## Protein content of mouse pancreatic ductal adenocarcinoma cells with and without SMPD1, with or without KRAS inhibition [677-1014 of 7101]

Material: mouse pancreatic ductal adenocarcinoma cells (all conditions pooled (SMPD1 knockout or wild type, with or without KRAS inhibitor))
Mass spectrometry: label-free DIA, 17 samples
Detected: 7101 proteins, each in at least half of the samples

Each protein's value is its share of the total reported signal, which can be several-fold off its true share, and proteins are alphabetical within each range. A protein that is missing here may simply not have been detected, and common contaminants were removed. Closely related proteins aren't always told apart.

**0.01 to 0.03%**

| gene | protein name |
| --- | --- |
| Abcc3 | ATP-binding cassette sub-family C member 3 |
| Abce1 | ATP-binding cassette sub-family E member 1 |
| Acaa1a | 3-ketoacyl-CoA thiolase A, peroxisomal |
| Acat2 | Acetyl-CoA acetyltransferase, cytosolic |
| Acin1 | Apoptotic chromatin condensation inducer in the nucleus |
| Acot7 | Cytosolic acyl coenzyme A thioester hydrolase |
| Actr1a | Alpha-centractin |
| Adsl | Adenylosuccinate lyase |
| Afdn | Afadin |
| Ahcyl1 | S-adenosylhomocysteine hydrolase-like protein 1 |
| Aimp1 | Aminoacyl tRNA synthase complex-interacting multifunctional protein 1 |
| Akr1a1 | Aldo-keto reductase family 1 member A1 |
| Akr1b8 | Aldose reductase-related protein 2 |
| Akr1c13 | Aldo-keto reductase family 1 member C13 |
| Akr1e2 | 1,5-anhydro-D-fructose reductase |
| Aldh9a1 | 4-trimethylaminobutyraldehyde dehydrogenase |
| Anxa7 | Annexin A7 |
| Anxa8 | Annexin A8 |
| Ap2b1 | AP-2 complex subunit beta |
| Ap2m1 | AP-2 complex subunit mu |
| Ap2s1 | AP-2 complex subunit sigma |
| Aprt | Adenine phosphoribosyltransferase |
| Arhgap1 | Rho GTPase-activating protein 1 |
| Arl6ip5 | PRA1 family protein 3 |
| Asns | Asparagine synthetase [glutamine-hydrolyzing] |
| Atl3 | Atlastin-3 |
| Atp1b3 | Sodium/potassium-transporting ATPase subunit beta-3 |
| Atp2b1 | Plasma membrane calcium-transporting ATPase 1 |
| Atp5f1e | ATP synthase F(1) complex subunit epsilon, mitochondrial |
| Atp5mg | ATP synthase F(0) complex subunit g, mitochondrial |
| Atp5pb | ATP synthase peripheral stalk subunit b, mitochondrial |
| Atp6v1a | V-type proton ATPase catalytic subunit A |
| Atxn2l | Ataxin-2-like protein |
| Bag2 | BAG family molecular chaperone regulator 2 |
| Bola2 | BolA-like protein 2 |
| Cand1 | Cullin-associated NEDD8-dissociated protein 1 |
| Capn2 | Calpain-2 catalytic subunit |
| Cav1 | Caveolin-1 |
| Cbx1 | Chromobox protein homolog 1 |
| Cbx5 | Chromobox protein homolog 5 |
| Ccar1 | Cell division cycle and apoptosis regulator protein 1 |
| Ccdc12 | Coiled-coil domain-containing protein 12 |
| Ccdc47 | PAT complex subunit CCDC47 |
| Cgn | Isoform of P59242, Cingulin |
| Chmp4b | Charged multivesicular body protein 4b |
| Cisd1 | CDGSH iron-sulfur domain-containing protein 1 |
| Cmpk1 | UMP-CMP kinase |
| Coa3 | Cytochrome c oxidase assembly factor 3 homolog, mitochondrial |
| Colgalt1 | Procollagen galactosyltransferase 1 |
| Copb1 | Coatomer subunit beta |
| Coro1c | Coronin-1C |
| Crk | Adapter molecule crk |
| Csnk2a1 | Casein kinase II subunit alpha |
| Csnk2b | Casein kinase II subunit beta |
| Csrp2 | Cysteine and glycine-rich protein 2 |
| Cstf2 | Cleavage stimulation factor subunit 2 |
| Ctsd | Cathepsin D |
| Ctsl | Procathepsin L |
| Cxadr | Coxsackievirus and adenovirus receptor homolog |
| Dazap1 | DAZ-associated protein 1 |
| Dctn2 | Dynactin subunit 2 |
| Ddb1 | DNA damage-binding protein 1 |
| Ddt | D-dopachrome decarboxylase |
| Ddx1 | ATP-dependent RNA helicase DDX1 |
| Ddx21 | Nucleolar RNA helicase 2 |
| Ddx39a | ATP-dependent RNA helicase DDX39A |
| Dhx15 | ATP-dependent RNA helicase DHX15 |
| Dlat | Dihydrolipoyllysine-residue acetyltransferase component of pyruvate dehydrogenase complex, mitochondrial |
| Dld | Dihydrolipoyl dehydrogenase, mitochondrial |
| Dnaja1 | DnaJ homolog subfamily A member 1 |
| Dnaja2 | DnaJ homolog subfamily A member 2 |
| Dnajc8 | DnaJ homolog subfamily C member 8 |
| Dnph1 | 5-hydroxymethyl-dUMP N-hydrolase |
| Dync1i2 | Cytoplasmic dynein 1 intermediate chain 2 |
| Dynlrb1 | Dynein light chain roadblock-type 1 |
| Echs1 | Enoyl-CoA hydratase, mitochondrial |
| Eci1 | Enoyl-CoA delta isomerase 1, mitochondrial |
| Edf1 | Endothelial differentiation-related factor 1 |
| Eftud2 | 116 kDa U5 small nuclear ribonucleoprotein component |
| Ehd1 | EH domain-containing protein 1 |
| Ehd2 | EH domain-containing protein 2 |
| Eif1ax | Eukaryotic translation initiation factor 1A, X-chromosomal |
| Eif2s2 | Eukaryotic translation initiation factor 2 subunit 2 |
| Eif2s3x | Eukaryotic translation initiation factor 2 subunit 3, X-linked |
| Eif3a | Eukaryotic translation initiation factor 3 subunit A |
| Eif3c | Eukaryotic translation initiation factor 3 subunit C |
| Eif3e | Eukaryotic translation initiation factor 3 subunit E |
| Eif3h | Eukaryotic translation initiation factor 3 subunit H |
| Eif3i | Eukaryotic translation initiation factor 3 subunit I |
| Eif3j1 | Eukaryotic translation initiation factor 3 subunit J-A |
| Eif3k | Eukaryotic translation initiation factor 3 subunit K |
| Eif3l | Eukaryotic translation initiation factor 3 subunit L |
| Eif4a3 | Eukaryotic initiation factor 4A-III |
| Eif4g1 | Eukaryotic translation initiation factor 4 gamma 1 |
| Eif5 | Eukaryotic translation initiation factor 5 |
| Emd | Emerin |
| Eny2 | Transcription and mRNA export factor ENY2 |
| Epha2 | Ephrin type-A receptor 2 |
| Eppk1 | Epiplakin |
| Ero1a | ERO1-like protein alpha |
| Esd | S-formylglutathione hydrolase |
| Esyt2 | Extended synaptotagmin-2 |
| Etfa | Electron transfer flavoprotein subunit alpha, mitochondrial |
| Etfb | Electron transfer flavoprotein subunit beta |
| Ethe1 | Persulfide dioxygenase ETHE1, mitochondrial |
| Exoc7 | Exocyst complex component 7 |
| F11r | Junctional adhesion molecule A |
| Fam107b | Isoform of Q3TGF2, Family with sequence similarity 107, member B |
| Fam136a | Protein FAM136A |
| Fam162a | Protein FAM162A |
| Fam3c | Protein FAM3C |
| Far1 | Fatty acyl-CoA reductase 1 |
| Farsb | Phenylalanine--tRNA ligase beta subunit |
| Fbl | rRNA 2'-O-methyltransferase fibrillarin |
| Fdx1 | Adrenodoxin, mitochondrial |
| Fh | Fumarate hydratase, mitochondrial |
| Flot2 | Flotillin-2 |
| Frrs1 | Isoform of Q8K385, Ferric-chelate reductase 1 |
| Fxr1 | RNA-binding protein FXR1 |
| Fyco1 | FYVE and coiled-coil domain-containing protein 1 |
| G6pdx | Glucose-6-phosphate 1-dehydrogenase X |
| Gabarapl2 | Gamma-aminobutyric acid receptor-associated protein-like 2 |
| Gadd45gip1 | Large ribosomal subunit protein mL64 |
| Galk1 | Galactokinase |
| Gar1 | H/ACA ribonucleoprotein complex subunit 1 |
| Gcn1 | Stalled ribosome sensor GCN1 |
| Get3 | ATPase GET3 |
| Gfus | GDP-L-fucose synthase |
| Glod4 | Glyoxalase domain-containing protein 4 |
| Glrx3 | Glutaredoxin-3 |
| Glul | Glutamine synthetase |
| Gns | N-acetylglucosamine-6-sulfatase |
| Gorasp2 | Golgi reassembly-stacking protein 2 |
| Got1 | Aspartate aminotransferase, cytoplasmic |
| Gpd2 | Glycerol-3-phosphate dehydrogenase, mitochondrial |
| Grb2 | Isoform of Q60631, Growth factor receptor bound protein 2 |
| Gspt1 | Eukaryotic peptide chain release factor GTP-binding subunit ERF3A |
| Gstm1 | Glutathione S-transferase Mu 1 |
| H1-3 | Histone H1.3 |
| H2ac21 | Histone H2A type 2-B |
| Hmgn1 | Non-histone chromosomal protein HMG-14 |
| Hmgn2 | Non-histone chromosomal protein HMG-17 |
| Hprt1 | Hypoxanthine-guanine phosphoribosyltransferase |
| Hsd17b10 | Isoform of O08756, 17beta-hydroxysteroid dehydrogenase type 10/short chain L-3-hydroxyacyl-CoA dehydrogenase |
| Ide | Isoform of Q9JHR7, Insulin degrading enzyme |
| Idi1 | Isopentenyl-diphosphate Delta-isomerase 1 |
| Ifitm2 | Interferon-induced transmembrane protein 2 |
| Igf2bp1 | Insulin-like growth factor 2 mRNA-binding protein 1 |
| Impdh2 | Inosine-5'-monophosphate dehydrogenase 2 |
| Inppl1 | Phosphatidylinositol 3,4,5-trisphosphate 5-phosphatase 2 |
| Ipo7 | Importin-7 |
| Itga6 | Integrin alpha-6 |
| Kgd4 | Alpha-ketoglutarate dehydrogenase component 4 |
| Kirrel1 | Kin of IRRE-like protein 1 |
| Krt20 | Keratin, type I cytoskeletal 20 |
| Lamp1 | Lysosome-associated membrane glycoprotein 1 |
| Lamtor1 | Ragulator complex protein LAMTOR1 |
| Lamtor5 | Ragulator complex protein LAMTOR5 |
| Lap3 | Cytosol aminopeptidase |
| Lbr | Delta(14)-sterol reductase LBR |
| Lgals4 | Galectin-4 |
| Lima1 | LIM domain and actin-binding protein 1 |
| Lonp1 | Lon protease homolog, mitochondrial |
| Lsm6 | U6 snRNA-associated Sm-like protein LSm6 |
| Lsm8 | U6 snRNA-associated Sm-like protein LSm8 |
| Luc7l2 | Putative RNA-binding protein Luc7-like 2 |
| Lypla1 | Acyl-protein thioesterase 1 |
| Magoh | Protein mago nashi homolog |
| Maoa | Amine oxidase [flavin-containing] A |
| Map1lc3a | Microtubule-associated protein 1 light chain 3 alpha |
| Map2 | Microtubule-associated protein 2 |
| Marcksl1 | MARCKS-related protein |
| Matr3 | Matrin-3 |
| Mcm2 | DNA replication licensing factor MCM2 |
| Mcm5 | DNA replication licensing factor MCM5 |
| Mcu | Calcium uniporter protein, mitochondrial |
| Mmut | Methylmalonyl-CoA mutase, mitochondrial |
| Mrps21 | Small ribosomal subunit protein bS21m |
| Mtdh | Protein LYRIC |
| Mthfd1 | C-1-tetrahydrofolate synthase, cytoplasmic |
| Mthfd2 | Bifunctional methylenetetrahydrofolate dehydrogenase/cyclohydrolase, mitochondrial |
| Muc1 | Mucin-1 |
| Myg1 | MYG1 exonuclease |
| Myh14 | Myosin-14 |
| Myl10 | Isoform of Q62082, Myosin, light chain 10, regulatory |
| Myo1b | Isoform of P46735, Myo1b protein |
| Nars1 | Asparagine--tRNA ligase, cytoplasmic |
| Nasp | Isoform of Q99MD9, Nuclear autoantigenic sperm protein |
| Ncstn | Nicastrin |
| Ndufa8 | NADH dehydrogenase [ubiquinone] 1 alpha subcomplex subunit 8 |
| Ndufs5 | NADH dehydrogenase [ubiquinone] iron-sulfur protein 5 |
| Ndufs6 | NADH dehydrogenase [ubiquinone] iron-sulfur protein 6, mitochondrial |
| Ndufs8 | NADH dehydrogenase [ubiquinone] iron-sulfur protein 8, mitochondrial |
| Nfu1 | NFU1 iron-sulfur cluster scaffold homolog, mitochondrial |
| Nolc1 | Nucleolar and coiled-body phosphoprotein 1 |
| Npm3 | Nucleoplasmin-3 |
| Nptn | Neuroplastin |
| Nucb1 | Nucleobindin-1 |
| Oat | Ornithine aminotransferase, mitochondrial |
| Ola1 | Obg-like ATPase 1 |
| Otud7b | OTU domain-containing protein 7B |
| Pacsin2 | Protein kinase C and casein kinase substrate in neurons protein 2 |
| Pafah1b2 | Platelet-activating factor acetylhydrolase IB subunit alpha2 |
| Paics | Bifunctional phosphoribosylaminoimidazole carboxylase/phosphoribosylaminoimidazole succinocarboxamide synthetase |
| Pcmtd2 | Protein-L-isoaspartate O-methyltransferase domain-containing protein 2 |
| Pcnp | PEST proteolytic signal-containing nuclear protein |
| Pdcd6 | Programmed cell death protein 6 |
| Pdcd6ip | Programmed cell death 6-interacting protein |
| Pdlim5 | PDZ and LIM domain protein 5 |
| Pfdn1 | Prefoldin subunit 1 |
| Pfdn4 | Isoform of Q3UWL8, Prefoldin subunit 4 |
| Pfkl | ATP-dependent 6-phosphofructokinase, liver type |
| Pfkm | ATP-dependent 6-phosphofructokinase, muscle type |
| Pgls | 6-phosphogluconolactonase |
| Pgrmc2 | Membrane-associated progesterone receptor component 2 |
| Phf5a | PHD finger-like domain-containing protein 5A |
| Pin1 | Peptidyl-prolyl cis-trans isomerase NIMA-interacting 1 |
| Pitpna | Phosphatidylinositol transfer protein alpha isoform |
| Pklr | Isoform of P53657, Pyruvate kinase |
| Plin3 | Perilipin-3 |
| Pls3 | Plastin-3 |
| Pmm2 | Phosphomannomutase 2 |
| Podxl | Podocalyxin |
| Ppa2 | Inorganic pyrophosphatase 2, mitochondrial |
| Ppl | Isoform of Q9R269, Periplakin |
| Ppp1ca | Serine/threonine-protein phosphatase PP1-alpha catalytic subunit |
| Ppp1r14b | Protein phosphatase 1 regulatory subunit 14B |
| Ppp1r2 | Protein phosphatase inhibitor 2 |
| Ppp2cb | Serine/threonine-protein phosphatase 2A catalytic subunit beta isoform |
| Prdx4 | Peroxiredoxin-4 |
| Prep | Prolyl endopeptidase |
| Prmt1 | Protein arginine N-methyltransferase 1 |
| Prpf19 | Pre-mRNA-processing factor 19 |
| Prps2 | Ribose-phosphate pyrophosphokinase 2 |
| Prpsap1 | Phosphoribosyl pyrophosphate synthase-associated protein 1 |
| Psma2 | Proteasome subunit alpha type-2 |
| Psma4 | Proteasome subunit alpha type-4 |
| Psmb3 | Proteasome subunit beta type-3 |
| Psmb4 | Proteasome subunit beta type-4 |
| Psmc2 | 26S proteasome regulatory subunit 7 |
| Psmc3 | 26S proteasome regulatory subunit 6A |
| Psmc4 | 26S proteasome regulatory subunit 6B |
| Psmc5 | 26S proteasome regulatory subunit 8 |
| Psmc6 | 26S proteasome regulatory subunit 10B |
| Psmd11 | 26S proteasome non-ATPase regulatory subunit 11 |
| Psmd13 | 26S proteasome non-ATPase regulatory subunit 13 |
| Psmd2 | 26S proteasome non-ATPase regulatory subunit 2 |
| Psmd4 | 26S proteasome non-ATPase regulatory subunit 4 |
| Psmd6 | 26S proteasome non-ATPase regulatory subunit 6 |
| Psme1 | Proteasome activator complex subunit 1 |
| Psph | Phosphoserine phosphatase |
| Ptpn12 | Tyrosine-protein phosphatase non-receptor type 12 |
| Rab2a | Ras-related protein Rab-2A |
| Rab6a | Ras-related protein Rab-6A |
| Rab9a | Ras-related protein Rab-9A |
| Rala | Ras-related protein Ral-A |
| Raly | RNA-binding protein Raly |
| Rars1 | Arginine--tRNA ligase, cytoplasmic |
| Rbbp4 | Histone-binding protein RBBP4 |
| Rbpms | RNA-binding protein with multiple splicing |
| Rcc2 | Protein RCC2 |
| Rdh10 | Retinol dehydrogenase 10 |
| Rnf126 | E3 ubiquitin-protein ligase RNF126 |
| Rras2 | Ras-related protein R-Ras2 |
| Rrp1 | Ribosomal RNA processing protein 1 homolog A |
| Rsl1d1 | Ribosomal L1 domain-containing protein 1 |
| Rtcb | RNA-splicing ligase RtcB homolog |
| Ruvbl2 | RuvB-like 2 |
| Safb | Scaffold attachment factor B1 |
| Safb2 | Scaffold attachment factor B2 |
| Sars1 | Serine--tRNA ligase, cytoplasmic |
| Scarb2 | Lysosome membrane protein 2 |
| Sdha | Succinate dehydrogenase [ubiquinone] flavoprotein subunit, mitochondrial |
| Sec13 | Protein SEC13 homolog |
| Sec61g | Protein transport protein Sec61 subunit gamma |
| Septin2 | Septin-2 |
| Septin9 | Septin-9 |
| Sf3a1 | Splicing factor 3A subunit 1 |
| Sf3b3 | Splicing factor 3B subunit 3 |
| Sh3glb1 | Endophilin-B1 |
| Slc2a1 | Solute carrier family 2, facilitated glucose transporter member 1 |
| Slc38a2 | Sodium-coupled neutral amino acid symporter 2 |
| Slk | STE20-like serine/threonine-protein kinase |
| Smap | Small acidic protein |
| Smdt1 | Essential MCU regulator, mitochondrial |
| Snrpc | U1 small nuclear ribonucleoprotein C |
| Sqstm1 | Sequestosome-1 |
| Srm | Spermidine synthase |
| Srsf6 | Serine/arginine-rich splicing factor 6 |
| Ssb | Lupus La protein homolog |
| Stom | Stomatin |
| Stt3a | Dolichyl-diphosphooligosaccharide--protein glycosyltransferase subunit STT3A |
| Stx8 | Syntaxin-8 |
| Suclg1 | Succinate--CoA ligase [ADP/GDP-forming] subunit alpha, mitochondrial |
| Sumo1 | Small ubiquitin-related modifier 1 |
| Syngr2 | Isoform of O55101, Synaptogyrin 2 |
| Sypl1 | Synaptophysin-like protein 1 |
| Tardbp | TAR DNA-binding protein 43 |
| Tars1 | Threonine--tRNA ligase 1, cytoplasmic |
| Tecr | Very-long-chain enoyl-CoA reductase |
| Tfam | Transcription factor A, mitochondrial |
| Tfg | TFG protein |
| Thrap3 | Thyroid hormone receptor-associated protein 3 |
| Tmed9 | Transmembrane emp24 domain-containing protein 9 |
| Tmem109 | Voltage-gated monoatomic cation channel TMEM109 |
| Tmod3 | Tropomodulin-3 |
| Tomm20 | Mitochondrial import receptor subunit TOM20 homolog |
| Tpd52l2 | Tumor protein D54 |
| Tpp1 | Tripeptidyl-peptidase 1 |
| Trir | Telomerase RNA component interacting RNase |
| Trmt112 | Multifunctional methyltransferase subunit TRM112-like protein |
| Tsc22d2 | TSC22 domain family protein 2 |
| Twf1 | Twinfilin-1 |
| Txndc12 | Thioredoxin domain-containing protein 12 |
| Txndc17 | Thioredoxin domain-containing protein 17 |
| Txndc5 | Thioredoxin domain-containing protein 5 |
| Uba1 | Ubiquitin-like modifier-activating enzyme 1 |
| Ubap2l | Ubiquitin-associated protein 2-like |
| Ube2k | Ubiquitin-conjugating enzyme E2 K |
| Ubqln1 | Ubiquilin-1 |
| Ubqln2 | Ubiquilin-2 |
| Ubxn1 | UBX domain-containing protein 1 |
| Uchl1 | Ubiquitin carboxyl-terminal hydrolase isozyme L1 |
| Ufm1 | Ubiquitin-fold modifier 1 |
| Uqcr10 | Cytochrome b-c1 complex subunit 9 |
| Uqcrc2 | Cytochrome b-c1 complex subunit 2, mitochondrial |
| Uqcrfs1 | Cytochrome b-c1 complex subunit Rieske, mitochondrial |
| Uqcrq | Cytochrome b-c1 complex subunit 8 |
| Usp5 | Isoform of P56399, Ubiquitin carboxyl-terminal hydrolase |
| Vasp | Vasodilator-stimulated phosphoprotein |
| Vdac3 | Non-selective voltage-gated ion channel VDAC3 |
| Vps26a | Vacuolar protein sorting-associated protein 26A |
| Wbp2 | WW domain-binding protein 2 |
| Wfdc2 | WAP four-disulfide core domain protein 2 |
| Xab2 | Pre-mRNA-splicing factor SYF1 |
| Xpo1 | Exportin-1 |
| Yipf6 | Protein YIPF6 |
| Zc3h15 | Zinc finger CCCH domain-containing protein 15 |